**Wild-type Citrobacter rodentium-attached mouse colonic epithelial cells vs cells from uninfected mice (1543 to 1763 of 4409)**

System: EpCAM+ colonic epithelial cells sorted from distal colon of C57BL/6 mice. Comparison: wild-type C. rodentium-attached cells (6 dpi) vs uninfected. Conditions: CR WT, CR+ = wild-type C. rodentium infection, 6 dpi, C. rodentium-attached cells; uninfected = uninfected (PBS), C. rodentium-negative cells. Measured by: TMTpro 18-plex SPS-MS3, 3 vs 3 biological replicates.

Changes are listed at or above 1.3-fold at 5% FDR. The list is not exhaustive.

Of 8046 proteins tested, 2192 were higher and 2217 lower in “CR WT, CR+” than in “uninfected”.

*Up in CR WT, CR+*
lifA3 (LifA-like protein): 9x
livG (High-affinity branched-chain amino acid ABC transporter, ATP-binding protein): 9x
ftsA (Cell division protein FtsA): 9x
ROD_09521 (Thioredoxin reductase): 9x
fnr (Fumarate and nitrate reduction regulatory protein): 8.9x
gcvT (Aminomethyltransferase): 8.9x
hldE (Bifunctional protein HldE): 8.9x
ROD_10091 (Putative 2Fe-2S iron-sulfur cluster binding protein): 8.9x
deoC (Deoxyribose-phosphate aldolase): 8.9x
fsaA (Fructose-6-phosphate aldolase): 8.9x
murC (UDP-N-acetylmuramate--L-alanine ligase): 8.8x
ROD_08351 (ABC transporter, substrate-binding protein): 8.8x
iaaA (Putative L-asparaginase): 8.8x
frsA (Esterase FrsA): 8.8x
maeB (NADP-dependent malic enzyme): 8.8x
ROD_10921 (Probable phosphatase ROD_10921): 8.8x
mrp (Iron-sulfur cluster carrier protein): 8.8x
emrA (Multidrug resistance protein A): 8.8x
topA (DNA topoisomerase 1): 8.8x
ROD_46791 (Putative general stress protein): 8.7x
ndpA (Nucleoid-associated protein ROD_23171): 8.7x
fmt (Methionyl-tRNA formyltransferase): 8.7x
mukB (Chromosome partition protein MukB): 8.7x
ROD_50351 (Pyridoxal phosphate homeostasis protein): 8.6x
bepA (Beta-barrel assembly-enhancing protease): 8.6x
ompW (Outer membrane protein W): 8.6x
rnr (Ribonuclease R): 8.6x
pdxY (Pyridoxal kinase PdxY): 8.5x
gor (Glutathione reductase): 8.5x
parC (DNA topoisomerase 4 subunit A): 8.5x
acrB (Efflux pump membrane transporter): 8.4x
sepL (T3SS secretion switching protein SepL): 8.4x
Fosb (Protein FosB) from Mus musculus: 8.4x
ROD_04891 (Putative exported protein): 8.4x
Slc51b (Organic solute transporter subunit beta) from Mus musculus: 8.3x
prt1 (Neutral metalloproteinase): 8.2x
znuC (Zinc import ATP-binding protein): 8.2x
Ccn1 (CCN family member 1) from Mus musculus: 8.2x
otsA (Trehalose-6-phosphate synthase): 8.2x
ROD_12311 (Putative exported protein): 8.2x
amiA (N-acetylmuramoyl-L-alanine amidase): 8.2x
aroG (Phospho-2-dehydro-3-deoxyheptonate aldolase): 8.2x
cydD (Transport ATP-binding protein CydD): 8.1x
ROD_01981 (YaeQ family protein): 8.1x
ROD_35841 (GSP_synth domain-containing protein): 8.1x
ROD_p1521 (Molecular chaperone GroEL): 8x
nrdR (Transcriptional repressor NrdR): 8x
ROD_47901 (Putative exported protein): 8x
Atp1b2 (Sodium/potassium-transporting ATPase subunit beta-2) from Mus musculus: 8x
arcB (Aerobic respiration control sensor protein): 8x
speB (Agmatinase): 7.9x
pyrH (Uridylate kinase): 7.9x
Mfsd2a (Sodium-dependent lysophosphatidylcholine symporter 1) from Mus musculus: 7.8x
ROD_35981 (Putative adenylate cyclase): 7.8x
pepN (Aminopeptidase N): 7.8x
ppk (Polyphosphate kinase): 7.8x
lexA (LexA repressor): 7.7x
ROD_35941 (Putative membrane protein): 7.7x
ROD_41161 (Putative glycosyl hydrolase): 7.7x
sufD (Component of SufB-SufC-SufD cysteine desulfurase activator complex): 7.7x
aspA (Aspartate ammonia-lyase): 7.7x
udp (Uridine phosphorylase): 7.7x
argI (ornithine carbamoyltransferase): 7.7x
murI (Glutamate racemase): 7.7x
ROD_34261 (site-specific DNA-methyltransferase (adenine-specific)): 7.7x
mdoD (Glucans biosynthesis protein D): 7.7x
pntA (NAD(P) transhydrogenase subunit alpha): 7.7x
ROD_26321 (Hypothetical prophage protein): 7.6x
Clca3a1 (Calcium-activated chloride channel regulator 3A-1) from Mus musculus: 7.6x
Duoxa2 (Dual oxidase maturation factor 2) from Mus musculus: 7.6x
murD (UDP-N-acetylmuramoylalanine--D-glutamate ligase): 7.6x
Slc5a9 (Sodium/glucose cotransporter 4) from Mus musculus: 7.6x
ROD_10631 (Cytoplasmic protein): 7.6x
pheA (Bifunctional chorismate mutase/prephenate dehydratase): 7.6x
mrcB (Penicillin-binding protein 1B): 7.6x
ROD_17481 (Putative catalase): 7.6x
tyrA (T-protein): 7.5x
ROD_09851 (UPF0434 protein ROD_09851): 7.5x
ftsX (Cell division protein FtsX): 7.5x
ROD_41311 (Putative DNA binding protein): 7.5x
ROD_30471 (CRISPR-associated protein): 7.5x
ROD_12721 (Putative glucose-6-phosphate 1-epimerase): 7.5x
ROD_47891 (Putative membrane protein): 7.5x
phoE (Outer membrane pore protein E): 7.4x
dapE (Succinyl-diaminopimelate desuccinylase): 7.4x
ffh (Signal recognition particle protein): 7.4x
nuoB (NADH-quinone oxidoreductase subunit B): 7.4x
proV (Glycine betaine/L-proline ABC transporter,ATP-binding protein): 7.4x
aroD (3-dehydroquinate dehydratase): 7.4x
polA (DNA polymerase I): 7.3x
glmM (Phosphoglucosamine mutase): 7.3x
nrdE (Ribonucleoside-diphosphate reductase): 7.3x
prfA (Peptide chain release factor 1): 7.3x
ROD_21711 (Glycosyl transferase): 7.2x
gshA (Glutamate--cysteine ligase): 7.2x
nudC (NAD-capped RNA hydrolase NudC): 7.2x
tolQ (Tol-Pal system protein TolQ): 7.2x
ROD_22141 (Lipase_3 domain-containing protein): 7.2x
yedD (Putative lipoprotein): 7.1x
ROD_11701 (UPF0227 protein ROD_11701): 7.1x
prfC (Peptide chain release factor 3): 7.1x
wzzE (ECA polysaccharide chain length modulation protein): 7x
ROD_27991 (DUF2058 domain-containing protein): 7x
ftsI (Peptidoglycan D,D-transpeptidase FtsI): 7x
sthA (Soluble pyridine nucleotide transhydrogenase): 6.9x
dadA (D-amino acid dehydrogenase): 6.9x
leuC (3-isopropylmalate dehydratase large subunit): 6.9x
sufA (Fe-S cluster assembly protein): 6.9x
ROD_15181 (Putative aldehyde dehydrogenase): 6.9x
galE (UDP-glucose 4-epimerase): 6.9x

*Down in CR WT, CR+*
Impa1 (Inositol monophosphatase 1): 1.9x
Iah1 (Isoamyl acetate-hydrolyzing esterase 1 homolog): 1.9x
Slc25a51 (Mitochondrial nicotinamide adenine dinucleotide transporter SLC25A51): 1.9x
Cachd1 (VWFA and cache domain-containing protein 1): 1.9x
Ubap1 (Ubiquitin-associated protein 1): 1.9x
Cnksr3 (Connector enhancer of kinase suppressor of ras 3): 1.9x
Bspry (B box and SPRY domain-containing protein): 1.9x
Pdcd4 (Programmed cell death protein 4): 1.9x
Cyp27a1 (Sterol 26-hydroxylase, mitochondrial): 1.9x
Nkiras2 (NF-kappa-B inhibitor-interacting Ras-like protein 2): 1.9x
Cdc14a (Dual specificity protein phosphatase CDC14A): 1.9x
Tns3 (Tensin-3): 1.9x
Nipsnap1 (Protein NipSnap homolog 1): 1.9x
Mtnd4 (NADH-ubiquinone oxidoreductase chain 4): 1.9x
Mccc2 (Methylcrotonoyl-CoA carboxylase beta chain, mitochondrial): 1.9x
Pycard (Apoptosis-associated speck-like protein containing a CARD): 1.9x
Yes1 (Tyrosine-protein kinase Yes): 1.9x
Arpc3 (Actin-related protein 2/3 complex subunit 3): 1.9x
Actr3 (Actin-related protein 3): 1.9x
Plekhg3 (Pleckstrin homology domain-containing family G member 3): 1.9x
Akr1b8 (Aldose reductase-related protein 2): 1.9x
Cyp4f3 (Cytochrome P450 4F3): 1.9x
H1-0 (Histone H1.0): 1.9x
Pdcd10 (Programmed cell death protein 10): 1.9x
Emp2 (Epithelial membrane protein 2): 1.9x
Aprt (Adenine phosphoribosyltransferase): 1.9x
Mif4gd (MIF4G domain-containing protein): 1.9x
Xpo7 (Exportin-7): 1.9x
Coa7 (Cytochrome c oxidase assembly factor 7): 1.9x
Plekha7 (Pleckstrin homology domain-containing family A member 7): 1.9x
Ubl3 (Ubiquitin-like protein 3): 1.9x
Dazap1 (DAZ-associated protein 1): 1.9x
Slc25a24 (Mitochondrial adenyl nucleotide antiporter SLC25A24): 1.9x
Apba3 (Amyloid-beta A4 precursor protein-binding family A member 3): 1.9x
Nipsnap2 (Protein NipSnap homolog 2): 1.9x
Zfyve19 (Abscission/NoCut checkpoint regulator): 1.9x
Mlycd (Malonyl-CoA decarboxylase, mitochondrial): 1.9x
Fundc1 (FUN14 domain-containing protein 1): 1.9x
Rps28 (Small ribosomal subunit protein eS28): 1.9x
Arhgef18 (Rho guanine nucleotide exchange factor 18): 1.9x
Tnpo1 (Transportin-1): 1.9x
Tfcp2 (Alpha-globin transcription factor CP2): 1.9x
Ipmk (Inositol polyphosphate multikinase): 1.9x
Stambp (STAM-binding protein): 1.9x
Stk38l (Serine/threonine-protein kinase 38-like): 1.9x
Gopc (Golgi-associated PDZ and coiled-coil motif-containing protein): 1.9x
Add3 (Gamma-adducin): 1.9x
Serinc5 (Serine incorporator 5): 1.9x
Vps28 (Vacuolar protein sorting-associated protein 28 homolog): 1.9x
Nqo2 (Ribosyldihydronicotinamide dehydrogenase [quinone]): 1.9x
Txnrd2 (Thioredoxin reductase 2, mitochondrial): 1.9x
Samhd1 (Deoxynucleoside triphosphate triphosphohydrolase SAMHD1): 1.9x
Nudt2 (Bis(5'-nucleosyl)-tetraphosphatase [asymmetrical]): 1.9x
Prkx (cAMP-dependent protein kinase catalytic subunit PRKX): 1.9x
Ckmt1 (Creatine kinase U-type, mitochondrial): 1.9x
Neu1 (Sialidase-1): 1.9x
Map7 (Ensconsin): 1.9x
Gclm (Glutamate--cysteine ligase regulatory subunit): 1.9x
Ifit1 (Antiviral innate immune response effector IFIT1): 1.9x
Foxo3 (Forkhead box protein O3): 1.9x
Fnta (Protein farnesyltransferase/geranylgeranyltransferase type-1 subunit alpha): 1.9x
Znf518b (Zinc finger protein 518B): 1.9x
Papss2 (Bifunctional 3'-phosphoadenosine 5'-phosphosulfate synthase 2): 1.9x
Ywhag (14-3-3 protein gamma): 1.9x
Ugt2a3 (UDP-glucuronosyltransferase 2A3): 1.9x
Dhx32 (Putative pre-mRNA-splicing factor ATP-dependent RNA helicase DHX32): 1.9x
Dvl1 (Segment polarity protein dishevelled homolog DVL-1): 1.9x
Ablim2 (Actin-binding LIM protein 2): 1.9x
Irak4 (Interleukin-1 receptor-associated kinase 4): 1.9x
Spag9 (C-Jun-amino-terminal kinase-interacting protein 4): 1.9x
Dbi (Acyl-CoA-binding protein): 1.9x
Isoc2b (Isochorismatase domain-containing protein 2B): 1.9x
Ppp2r5e (Serine/threonine-protein phosphatase 2A 56 kDa regulatory subunit epsilon isoform): 1.9x
Sec23a (Protein transport protein Sec23A): 1.9x
Arpc2 (Actin-related protein 2/3 complex subunit 2): 1.9x
Cbr3 (Carbonyl reductase [NADPH] 3): 1.9x
Sucla2 (Succinate--CoA ligase [ADP-forming] subunit beta, mitochondrial): 1.9x
Angel2 (Protein angel homolog 2): 1.9x
Ranbp1 (Ran-specific GTPase-activating protein): 1.9x
Aldh16a1 (Aldehyde dehydrogenase family 16 member A1): 1.9x
Nub1 (NEDD8 ultimate buster 1): 1.9x
Oat (Ornithine aminotransferase, mitochondrial): 1.9x
Mtfr1l (Mitochondrial fission regulator 1-like): 1.9x
Fam83e (Protein FAM83E): 1.9x
Pggt1b (Geranylgeranyl transferase type-1 subunit beta): 1.9x
Wdr81 (WD repeat-containing protein 81): 1.9x
Slc30a1 (Proton-coupled zinc antiporter SLC30A1): 1.9x
Wdtc1 (WD and tetratricopeptide repeats protein 1): 1.9x
Echs1 (Enoyl-CoA hydratase, mitochondrial): 1.9x
Gan (Gigaxonin): 1.9x
Polg2 (DNA polymerase subunit gamma-2): 1.9x
Map2k1 (Dual specificity mitogen-activated protein kinase kinase 1): 1.9x
Ghitm (Growth hormone-inducible transmembrane protein): 1.9x
Acsl3 (Fatty acid CoA ligase Acsl3): 1.9x
Mcee (Methylmalonyl-CoA epimerase, mitochondrial): 1.9x
Eif2ak4 (eIF-2-alpha kinase GCN2): 1.9x
Mark2 (Serine/threonine-protein kinase MARK2): 1.9x
Ppip5k1 (Inositol hexakisphosphate and diphosphoinositol-pentakisphosphate kinase 1): 1.9x
Vps51 (Vacuolar protein sorting-associated protein 51 homolog): 1.9x
Ccdc90b (Coiled-coil domain-containing protein 90B, mitochondrial): 1.9x
Nmt2 (Glycylpeptide N-tetradecanoyltransferase 2): 1.9x
Mtnd1 (NADH-ubiquinone oxidoreductase chain 1): 1.9x
Src (Proto-oncogene tyrosine-protein kinase Src): 1.9x
Nans (N-acetylneuraminate-9-phosphate synthase): 1.8x
Rab17 (Ras-related protein Rab-17): 1.8x
Sod2 (Superoxide dismutase [Mn], mitochondrial): 1.8x
Pde4dip (Myomegalin): 1.8x
Gale (UDP-glucose 4-epimerase): 1.8x
Acot13 (Acyl-coenzyme A thioesterase 13): 1.8x
Eci1 (Enoyl-CoA delta isomerase 1, mitochondrial): 1.8x
Fhit (Bis(5'-adenosyl)-triphosphatase): 1.8x